== LOC100059239, C4a anaphylatoxin, Equus caballus ==

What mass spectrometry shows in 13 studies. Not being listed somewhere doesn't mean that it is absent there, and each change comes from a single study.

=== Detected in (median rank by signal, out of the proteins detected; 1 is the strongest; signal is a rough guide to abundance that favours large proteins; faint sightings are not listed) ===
- synovial fluid: #10 of 420 (2 studies, 6 to 13)
- blood plasma: #23 of 110 (2 studies, 10 to 36)
- articular cartilage: #150 of 3000 (1 study)
- peritoneal fluid: #38 of 100 (1 study)
- uterine fluid: #100 of 360 (1 study)
- right atrium: #370 of 3000 (1 study)
- left atrium: #400 of 2800 (2 studies, 390 to 400)
- dental pulp: #240 of 880 (1 study)
- deep digital flexor tendon: #530 of 3900 (1 study)
- superficial digital flexor tendon: #930 of 4600 (1 study)
- left ventricle: #730 of 2700 (1 study)
- common digital extensor tendon: #880 of 3800 (1 study)
- endometrium: #660 of 2000 (1 study)
- myofibroblasts: #1100 of 3200 (1 study)

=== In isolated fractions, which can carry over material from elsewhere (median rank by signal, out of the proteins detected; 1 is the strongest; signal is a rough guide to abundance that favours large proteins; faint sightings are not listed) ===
- synovial fluid, depleted of abundant proteins: #6 of 280 (1 study)
- blood plasma, depleted of abundant proteins: #16 of 930 (1 study)
- endometrial mesenchymal stem cells, culture medium: #54 of 230 (1 study)

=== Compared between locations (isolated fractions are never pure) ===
- deep digital flexor tendon vs common digital extensor tendon [Equus caballus]: 1.8-fold higher (n=19)